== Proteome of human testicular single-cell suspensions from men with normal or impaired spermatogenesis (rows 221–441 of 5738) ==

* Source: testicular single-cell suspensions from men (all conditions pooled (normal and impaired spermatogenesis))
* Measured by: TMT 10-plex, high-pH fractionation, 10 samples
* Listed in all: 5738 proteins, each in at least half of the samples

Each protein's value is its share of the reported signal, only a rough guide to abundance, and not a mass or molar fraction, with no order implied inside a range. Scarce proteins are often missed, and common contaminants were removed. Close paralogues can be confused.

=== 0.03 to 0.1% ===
Alanine--tRNA ligase, cytoplasmic (AARS1) [P49588]; Very long-chain specific acyl-CoA dehydrogenase, mitochondrial (ACADVL) [P49748]; Acetyl-CoA acetyltransferase, mitochondrial (ACAT1) [P24752]; Cytoplasmic aconitate hydratase (ACO1) [P21399]; Double-stranded RNA-specific adenosine deaminase (ADAR) [P55265]; Alcohol dehydrogenase class-3 (ADH5) [P11766]; Mitochondrial inner membrane m-AAA protease component AFG3L2 (AFG3L2) [Q9Y4W6]; Alkyldihydroxyacetonephosphate synthase, peroxisomal (AGPS) [O00116]; Adenosylhomocysteinase (AHCY) [P23526]; Apoptosis-inducing factor 1, mitochondrial (AIFM1) [O95831]; Albumin (ALB) [P02768]; Aldehyde dehydrogenase, mitochondrial (ALDH2) [P05091]; Methylmalonate-semialdehyde/malonate-semialdehyde dehydrogenase [acylating], mitochondrial (ALDH6A1) [Q02252]; Alpha-aminoadipic semialdehyde dehydrogenase (ALDH7A1) [P49419]; 4-trimethylaminobutyraldehyde dehydrogenase (ALDH9A1) [P49189]; AP-1 complex subunit beta-1 (AP1B1) [Q10567]; AP-2 complex subunit alpha-1 (AP2A1) [O95782]; Adipocyte plasma membrane-associated protein (APMAP) [Q9HDC9]; Brefeldin A-inhibited guanine nucleotide-exchange protein 1 (ARFGEF1) [Q9Y6D6]; ATPase family AAA domain-containing protein 2 (ATAD2) [Q6PL18]; Bifunctional purine biosynthesis protein ATIC (ATIC) [P31939]; Bromodomain-containing protein 8 (BRD8) [Q9H0E9]; Calcyclin-binding protein (CACYBP) [Q9HB71]; Calmodulin-3 (CALM3/CALM2/CALM1) [P0DP25].
Caprin-1 (CAPRIN1) [Q14444]; Girdin (CCDC88A) [Q3V6T2]; T-complex protein 1 subunit zeta (CCT6A) [P40227]; Hsp90 co-chaperone Cdc37 (CDC37) [Q16543]; Cofilin-1 (CFL1) [P23528]; Chromodomain-helicase-DNA-binding protein 4 (CHD4) [Q14839]; Cytosolic non-specific dipeptidase (CNDP2) [Q96KP4]; CCR4-NOT transcription complex subunit 1 (CNOT1) [A5YKK6]; Coatomer subunit beta (COPB1) [P53618]; Coatomer subunit beta' (COPB2) [P35606]; Coatomer subunit gamma-1 (COPG1) [Q9Y678]; Carnitine O-palmitoyltransferase 2, mitochondrial (CPT2) [P23786]; Carnitine O-acetyltransferase (CRAT) [P43155]; Cold shock domain-containing protein E1 (CSDE1) [O75534]; Cathepsin D (CTSD) [P07339]; Src substrate cortactin (CTTN) [Q14247]; Cullin-4B (CUL4B) [Q13620]; NADH-cytochrome b5 reductase 2 (CYB5R2) [Q6BCY4]; NADH-cytochrome b5 reductase 3 (CYB5R3) [P00387]; Aspartate--tRNA ligase, cytoplasmic (DARS1) [P14868]; ATP-dependent RNA helicase DDX3Y (DDX3Y) [O15523]; Probable ATP-dependent RNA helicase DDX5 (DDX5) [P17844]; 2,4-dienoyl-CoA reductase [(3E)-enoyl-CoA-producing], mitochondrial (DECR1) [Q16698]; Desmin (DES) [P17661].
ATP-dependent RNA helicase DHX15 (DHX15) [O43143]; Protein diaphanous homolog 1 (DIAPH1) [O60610]; Dihydrolipoyl dehydrogenase, mitochondrial (DLD) [P09622]; Dihydrolipoyllysine-residue succinyltransferase component of 2-oxoglutarate dehydrogenase complex, mitochondrial (DLST) [P36957]; DnaJ homolog subfamily C member 13 (DNAJC13) [O75165]; Dynamin-1-like protein (DNM1L) [O00429]; Dedicator of cytokinesis protein 7 (DOCK7) [Q96N67]; Dihydropyrimidinase-related protein 3 (DPYSL3) [Q14195]; Cytoplasmic dynein 1 light intermediate chain 1 (DYNC1LI1) [Q9Y6G9]; Enoyl-CoA hydratase, mitochondrial (ECHS1) [P30084]; Elongation factor 1-delta (EEF1D) [P29692]; Elongation factor 1-gamma (EEF1G) [P26641]; 116 kDa U5 small nuclear ribonucleoprotein component (EFTUD2) [Q15029]; EH domain-containing protein 2 (EHD2) [Q9NZN4]; Eukaryotic initiation factor 4A-I (EIF4A1) [P60842]; Eukaryotic initiation factor 4A-III (EIF4A3) [P38919]; Eukaryotic translation initiation factor 5B (EIF5B) [O60841]; Erlin-2 (ERLIN2) [O94905]; Endoplasmic reticulum resident protein 29 (ERP29) [P30040]; Ezrin (EZR) [P15311]; Protein FAM114A2 (FAM114A2) [Q9NRY5]; Fatty acid synthase (FASN) [P49327]; Glucose-6-phosphate 1-dehydrogenase (G6PD) [P11413]; GTPase-activating protein and VPS9 domain-containing protein 1 (GAPVD1) [Q14C86].
Rab GDP dissociation inhibitor alpha (GDI1) [P31150]; Glutamine--fructose-6-phosphate aminotransferase [isomerizing] 1 (GFPT1) [Q06210]; Golgin subfamily A member 5 (GOLGA5) [Q8TBA6]; Aspartate aminotransferase, mitochondrial (GOT2) [P00505]; Glutathione S-transferase P (GSTP1) [P09211]; Histone H3.2 (H3C15/H3-4/H3C1/…) [Q71DI3]; Trifunctional enzyme subunit beta, mitochondrial (HADHB) [P55084]; Vigilin (HDLBP) [Q00341]; Hydroxymethylglutaryl-CoA synthase, mitochondrial (HMGCS2) [P54868]; Heterogeneous nuclear ribonucleoprotein A1 (HNRNPA1/HNRNPA1L2/HNRNPA1L3) [P09651]; Heterogeneous nuclear ribonucleoprotein A3 (HNRNPA3) [P51991]; Heterogeneous nuclear ribonucleoproteins C1/C2 (HNRNPC) [P07910]; Heterogeneous nuclear ribonucleoprotein D0 (HNRNPD) [Q14103]; Heterogeneous nuclear ribonucleoprotein D-like (HNRNPDL) [O14979]; Heterogeneous nuclear ribonucleoprotein R (HNRNPR) [O43390]; Heterogeneous nuclear ribonucleoprotein U-like protein 2 (HNRNPUL2) [Q1KMD3]; Heterochromatin protein 1-binding protein 3 (HP1BP3) [Q5SSJ5]; Intraflagellar transport protein 122 homolog (IFT122) [Q9HBG6]; Inositol monophosphatase 1 (IMPA1) [P29218]; Inositol 1,4,5-trisphosphate-gated calcium channel ITPR3 (ITPR3) [Q14573]; KN motif and ankyrin repeat domain-containing protein 2 (KANK2) [Q63ZY3]; Kinesin light chain 1 (KLC1) [Q07866]; Importin subunit alpha-1 (KPNA2) [P52292]; Cytosol aminopeptidase (LAP3) [P28838].
Leucine--tRNA ligase, cytoplasmic (LARS1) [Q9P2J5]; L-lactate dehydrogenase A chain (LDHA) [P00338]; L-lactate dehydrogenase B chain (LDHB) [P07195]; Lamin-B1 (LMNB1) [P20700]; Lipoma-preferred partner (LPP) [Q93052]; Leukotriene A-4 hydrolase (LTA4H) [P09960]; Leucine zipper transcription factor-like protein 1 (LZTFL1) [Q9NQ48]; Core histone macro-H2A.1 (MACROH2A1) [O75367]; Methionine--tRNA ligase, cytoplasmic (MARS1) [P56192]; Mediator of DNA damage checkpoint protein 1 (MDC1) [Q14676]; Malate dehydrogenase, cytoplasmic (MDH1) [P40925]; Malate dehydrogenase, mitochondrial (MDH2) [P40926]; Methyl-CpG-binding protein 2 (MECP2) [P51608]; C-1-tetrahydrofolate synthase, cytoplasmic (MTHFD1) [P11586]; Major vault protein (MVP) [Q14764]; E3 ubiquitin-protein ligase MYCBP2 (MYCBP2) [O75592]; Myosin regulatory light chain 12B (MYL12B) [O14950]; Unconventional myosin-Ic (MYO1C) [O00159]; Unconventional myosin-VI (MYO6) [Q9UM54]; NADH-ubiquinone oxidoreductase 75 kDa subunit, mitochondrial (NDUFS1) [P28331]; Nucleolar and coiled-body phosphoprotein 1 (NOLC1) [Q14978]; Non-POU domain-containing octamer-binding protein (NONO) [Q15233]; Nucleophosmin (NPM1) [P06748]; Nuclear pore complex protein Nup153 (NUP153) [P49790].
Nuclear pore complex protein Nup205 (NUP205) [Q92621]; Nuclear pore complex protein Nup88 (NUP88) [Q99567]; Nuclear pore complex protein Nup98-Nup96 (NUP98) [P52948]; 2-oxoglutarate dehydrogenase complex component E1 (OGDH) [Q02218]; Protein disulfide-isomerase A6 (PDIA6) [Q15084]; Pyridoxal-dependent decarboxylase domain-containing protein 1 (PDXDC1) [Q6P996]; Profilin-1 (PFN1) [P07737]; Phosphoglycerate mutase 2 (PGAM2) [P15259]; Phosphoglucomutase-1 (PGM1) [P36871]; Phosphopentomutase (PGM2) [Q96G03]; D-3-phosphoglycerate dehydrogenase (PHGDH) [O43175]; Piwi-like protein 1 (PIWIL1) [Q96J94]; Piwi-like protein 2 (PIWIL2) [Q8TC59]; Phospholipase A-2-activating protein (PLAA) [Q9Y263]; Plastin-3 (PLS3) [P13797]; DNA-directed RNA polymerase II subunit RPB1 (POLR2A) [P24928]; Inorganic pyrophosphatase (PPA1) [Q15181]; Protein phosphatase 1G (PPM1G) [O15355]; Serine/threonine-protein phosphatase 2A 65 kDa regulatory subunit A alpha isoform (PPP2R1A) [P30153]; Glucosidase 2 subunit beta (PRKCSH) [P14314]; Pre-mRNA-processing factor 40 homolog A (PRPF40A) [O75400]; Pre-mRNA-processing factor 6 (PRPF6) [O94906]; Protein PRRC2C (PRRC2C) [Q9Y520]; 26S proteasome regulatory subunit 6A (PSMC3) [P17980].
26S proteasome regulatory subunit 8 (PSMC5) [P62195]; Paraspeckle component 1 (PSPC1) [Q8WXF1]; Tyrosine-protein phosphatase non-receptor type 23 (PTPN23) [Q9H3S7]; Glycogen phosphorylase, brain form (PYGB) [P11216]; Ras-related protein Rab-1B (RAB1B/RAB1C) [Q9H0U4]; Ras-related protein Rab-7a (RAB7A) [P51149]; GTP-binding nuclear protein Ran (RAN) [P62826]; Arginine--tRNA ligase, cytoplasmic (RARS1) [P54136]; RNA-binding motif protein, X chromosome (RBMX) [P38159]; RANBP2-like and GRIP domain-containing protein 5/6 (RGPD5/RGPD8) [Q99666]; Aminopeptidase B (RNPEP) [Q9H4A4]; Dolichyl-diphosphooligosaccharide--protein glycosyltransferase subunit 2 (RPN2) [P04844]; RuvB-like 1 (RUVBL1) [Q9Y265]; SUMO-activating enzyme subunit 1 (SAE1) [Q9UBE0]; Sec1 family domain-containing protein 1 (SCFD1) [Q8WVM8]; Sterol carrier protein 2 (SCP2) [P22307]; Protein transport protein Sec31A (SEC31A) [O94979]; Methanethiol oxidase (SELENBP1) [Q13228]; Septin-11 (SEPTIN11) [Q9NVA2]; Septin-7 (SEPTIN7) [Q16181]; Septin-9 (SEPTIN9) [Q9UHD8]; Serpin B6 (SERPINB6) [P35237]; Serpin H1 (SERPINH1) [P50454]; Splicing factor 3B subunit 2 (SF3B2) [Q13435].
Splicing factor 3B subunit 3 (SF3B3) [Q15393]; Testicular spindle-associated protein SHCBP1L (SHCBP1L) [Q9BZQ2]; Electrogenic aspartate/glutamate antiporter SLC25A12, mitochondrial (SLC25A12) [O75746]; Sarcolemmal membrane-associated protein (SLMAP) [Q14BN4]; SAFB-like transcription modulator (SLTM) [Q9NWH9]; SWI/SNF-related matrix-associated actin-dependent regulator of chromatin subfamily A member 5 (SMARCA5) [O60264]; Structural maintenance of chromosomes protein 1A (SMC1A) [Q14683]; Structural maintenance of chromosomes protein 2 (SMC2) [O95347]; Structural maintenance of chromosomes protein 4 (SMC4) [Q9NTJ3]; Staphylococcal nuclease domain-containing protein 1 (SND1) [Q7KZF4]; Sorting nexin-2 (SNX2) [O60749]; Protein SON (SON) [P18583]; Serine/arginine repetitive matrix protein 2 (SRRM2) [Q9UQ35]; Serrate RNA effector molecule homolog (SRRT) [Q9BXP5]; Lupus La protein (SSB) [P05455]; Stathmin (STMN1) [P16949]; Succinate--CoA ligase [GDP-forming] subunit beta, mitochondrial (SUCLG2) [Q96I99]; Protein SGT1 homolog (SUGT1) [Q9Y2Z0]; Heterogeneous nuclear ribonucleoprotein Q (SYNCRIP) [O60506]; Transgelin-2 (TAGLN2) [P37802]; Tudor domain-containing protein 6 (TDRD6) [O60522]; Thyroid hormone receptor-associated protein 3 (THRAP3) [Q9Y2W1]; Tight junction protein 1 (TJP1) [Q07157]; Transketolase-like protein 2 (TKTL2) [Q9H0I9].
TATA element modulatory factor (TMF1) [P82094]; Transportin-1 (TNPO1) [Q92973]; Mitochondrial import receptor subunit TOM34 (TOMM34) [Q15785]; Torsin-1A-interacting protein 1 (TOR1AIP1) [Q5JTV8]; TP53-binding protein 1 (TP53BP1) [Q12888]; Heat shock protein 75 kDa, mitochondrial (TRAP1) [Q12931]; Transcription intermediary factor 1-beta (TRIM28) [Q13263]; Thyroid receptor-interacting protein 11 (TRIP11) [Q15643]; Thioredoxin-like protein 1 (TXNL1) [O43396]; SUMO-activating enzyme subunit 2 (UBA2) [Q9UBT2]; E3 UFM1-protein ligase 1 (UFL1) [O94874]; UDP-glucose:glycoprotein glucosyltransferase 1 (UGGT1) [Q9NYU2]; UTP--glucose-1-phosphate uridylyltransferase (UGP2) [Q16851]; Regulator of nonsense transcripts 1 (UPF1) [Q92900]; Cytochrome b-c1 complex subunit 2, mitochondrial (UQCRC2) [P22695]; Ubiquitin carboxyl-terminal hydrolase 14 (USP14) [P54578]; Ubiquitin carboxyl-terminal hydrolase 7 (USP7) [Q93009]; Ubiquitin carboxyl-terminal hydrolase 9X (USP9X) [Q93008]; Valine--tRNA ligase (VARS1) [P26640]; Non-selective voltage-gated ion channel VDAC1 (VDAC1) [P21796]; Non-selective voltage-gated ion channel VDAC2 (VDAC2) [P45880]; Vacuolar protein sorting-associated protein 35 (VPS35) [Q96QK1]; von Willebrand factor (VWF) [P04275]; WD repeat-containing protein 1 (WDR1) [O75083].
WD repeat-containing protein 35 (WDR35) [Q9P2L0]; WD repeat-containing protein 62 (WDR62) [O43379]; Xaa-Pro aminopeptidase 1 (XPNPEP1) [Q9NQW7]; YLP motif-containing protein 1 (YLPM1) [P49750]; 14-3-3 protein zeta/delta (YWHAZ) [P63104].